== Msl1 (Male-specific lethal 1 homolog), Mus musculus ==

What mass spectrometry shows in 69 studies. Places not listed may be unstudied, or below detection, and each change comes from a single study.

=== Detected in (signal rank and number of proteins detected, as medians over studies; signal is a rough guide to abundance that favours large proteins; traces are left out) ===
• intestine | no. 2300 of 7800 (2 studies, 1900 to 2600)
• gonadal white adipocytes | no. 2700 of 7600 (1 study)
• IMG microglial cells | no. 3000 of 7700 (2 studies, 1000 to 5000)
• intestinal epithelial cells | no. 3300 of 7300 (1 study)
• E0771 cells | no. 3000 of 6000 (1 study)
• primary neurons | no. 3700 of 9200 (1 study)
• bone marrow inflammatory monocytes | no. 3200 of 6700 (1 study)
• activated CD4+ T cells | no. 2800 of 4800 (1 study)
• MEF cells | no. 3000 of 5100 (1 study)
• B cells | no. 3600 of 6800 (2 studies, 3500 to 3700)
• naive CD4+ T cells | no. 3000 of 4500 (1 study)
• glomerulus | no. 3600 of 6300 (3 studies, 3000 to 4700)
• Th17 cells | no. 3600 of 6000 (1 study)
• microglia | no. 3800 of 6700 (4 studies, 3300 to 6300)
• embryonic stem cells | no. 3700 of 6400 (1 study)
• hepatoma cells | no. 4400 of 8600 (1 study)
• Th2 cells | no. 4100 of 7200 (1 study)
• cortical neurons (Mus musculus with West Nile virus) | no. 3400 of 4800 (1 study)
• lymph node T cells | no. 4200 of 7000 (1 study)
• retina | no. 3900 of 6100 (2 studies, 2800 to 5000)
• T cells | no. 4200 of 6800 (2 studies, 3500 to 4800)
• CD8+ T cells | no. 4200 of 6800 (6 studies, 3500 to 4700)
• round spermatids | no. 4300 of 7000 (1 study)
• blood progenitor cells | no. 4700 of 8300 (1 study)
• neuroblastoma tumor | no. 4700 of 8200 (2 studies, 3800 to 5700)
• embryonic fibroblasts | no. 4500 of 7500 (2 studies, 4200 to 4800)
• cortical neurons | no. 4400 of 7000 (2 studies, 3800 to 4900)
• embryo head | no. 4500 of 7400 (1 study)
• CD4+ T cells | no. 4500 of 7200 (4 studies, 3600 to 5000)
• kidney | no. 4500 of 6600 (1 study)
• mast cells | no. 4500 of 6600 (1 study)
• cerebellum | no. 4700 of 7000 (2 studies, 4700 to 4800)
• anterior presomitic mesoderm | no. 5000 of 7500 (1 study)
• posterior presomitic mesoderm | no. 4900 of 7400 (1 study)
• glomeruli | no. 5700 of 9700 (1 study)
• somites | no. 5100 of 7500 (1 study)
• pancreatic cancer cells | no. 5000 of 7100 (1 study)
• brain | no. 5900 of 9400 (3 studies, 5300 to 6200)
• lung | no. 5500 of 8200 (2 studies, 5400 to 5600)
• brown adipose tissue | no. 5500 of 7900 (1 study)
• kidney glomerulus | no. 6100 of 8800 (1 study)

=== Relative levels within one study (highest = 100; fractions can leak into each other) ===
• microglia 100, cultured microglia 6
• fractions of neural stem cells: nucleus 100, whole 22, cytosol 6

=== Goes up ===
• mouse embryonic fibroblasts and early iPSC colonies during reprogramming with Yamanaka factors | CYLD-deficient vs wild-type, day 4 of reprogramming | 1.6x (n=3)
• chromatin purified by SPACE from 46C mouse embryonic stem cells | 2i + LIF medium vs serum + LIF medium | 2x (n=2)
• mouse embryonic stem cell-derived gastruloids | 96 h vs 0 h | quantified only in 96 h (n=3)
• mouse embryonic stem cell-derived gastruloids | 120 h vs 0 h | quantified only in 120 h (n=3)
• mouse MH22a hepatoma cells | tirapazamine-resistant subline (kept in 5 µM tirapazamine) vs parental line | 1.5x (n=3)
• sorted male germ cells from mouse testis | early pachytene vs zygotene spermatocytes | 2.5x (n=3)

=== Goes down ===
• primary B cells from mouse lymph nodes, activated in culture | LPS + IL-4 stimulation vs naive | 2.6x (n=3)
• primary B cells from mouse lymph nodes | activated vs naive | 6.5x (n=3)
• splenic CD23+ B cells from mice, purified and stimulated in vitro | TLR9 ligand added vs none, in Rock1 knockout B cells stimulated with anti-IgM and anti-CD40 | 1.4x (n=4)
• B cells purified from lymph nodes of adult C57BL/6 mice | anti-CD40 (40 h) vs naive | 2.3x (n=3)
• B cells purified from lymph nodes of adult C57BL/6 mice | anti-CD40 + IL-4 (40 h) vs naive | 1.7x (n=3)
• B cells purified from lymph nodes of adult C57BL/6 mice | anti-IgM (40 h) vs naive | 3.4x (n=3)
• B cells purified from lymph nodes of adult C57BL/6 mice | anti-IgM + anti-CD40 (40 h) vs naive | 3.2x (n=3); this study has 2 more such comparisons
• brain of C57BL/6J mice | 4 weeks vs 1 week of age | 1.9x (n=9)
• primary CD4+ T cells from mice transduced with an empty vector | CD3/CD28 activation for 48 h vs non-stimulated, empty vector | 1.6x (n=4)
• CD8+ T cells from wild-type mice | CD3/CD28 stimulation for 48 h vs not stimulated, Foxk1 knockout | 1.9x (n=4)
• liver of C57BL/6J mice | 4 weeks vs 1 week of age | 1.7x (n=10)

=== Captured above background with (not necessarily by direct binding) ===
• DNA pull-downs from nuclear extracts of mouse 38B9 pre-B lymphoma cells | wild-type Emu enhancer bait vs Emu enhancer with reversed CORE sequence bait | 2x (n=6)

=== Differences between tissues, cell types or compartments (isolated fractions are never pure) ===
• mouse neural stem cells | nucleus vs whole cell input | 4.5x higher (n=4)
• mouse neural stem cells | nucleus vs cytosol | 15x higher (n=4)

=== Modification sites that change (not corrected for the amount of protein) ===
• S127 phosphorylation (Q6PDM1): mouse embryonic stem cells (E14TG2a) differentiated towards epiblast-like cells | 72 h of epiblast-like cell induction vs untreated | 2.1x lower (n=4)
• S127 phosphorylation (Q6PDM1): mouse NIH3T3 cell clones stably expressing human Erk1 | day 3 vs day 1 after plating, Erk1 R84H | 6.9x lower (n=3)
• S207 phosphorylation (Q6PDM1): mouse Ba/F3 pro-B cells expressing JAK2 | EPO vs untreated, wild-type JAK2 | 2.5x higher (n=4)
• S207 phosphorylation (Q6PDM1): mouse Ba/F3 pro-B cells expressing JAK2 | ruxolitinib and EPO vs EPO alone, wild-type JAK2 | 1.8x lower (n=4)
• S207 phosphorylation (Q6PDM1): mouse mammary tumour cells with a conditional p38a (Mapk14) allele, SILAC-labelled cultures, phosphopeptide-enriched | p38a deletion (4-hydroxytamoxifen) vs ethanol vehicle | 1.6x lower (n=7)
• S66 phosphorylation (Q6PDM1): mouse Ba/F3 pro-B cells expressing JAK2 | JAK2 V617F vs wild-type JAK2, both untreated | 1.7x lower (n=4)
• T388 phosphorylation (Q6PDM1): Erk1-knockout, Erk2-null mouse embryonic stem cells expressing analogue-sensitive Erk2 Q103A and inducible cRAF-ErT2 | 4OHT induction of cRAF-ErT2 (2 h) vs non-induced, both with DMSO | 1.8x lower (n=3)
• T398 phosphorylation (Q6PDM1): mouse Ba/F3 pro-B cells expressing JAK2 | EPO vs untreated, wild-type JAK2 | 1.7x lower (n=4)
• T398 phosphorylation (Q6PDM1): mouse Ba/F3 pro-B cells expressing JAK2 | ruxolitinib and EPO vs EPO alone, wild-type JAK2 | 2x higher (n=4)
• T404 phosphorylation (Q6PDM1): mouse Ba/F3 pro-B cells expressing JAK2 | ruxolitinib and EPO vs EPO alone, wild-type JAK2 | 2.1x higher (n=4)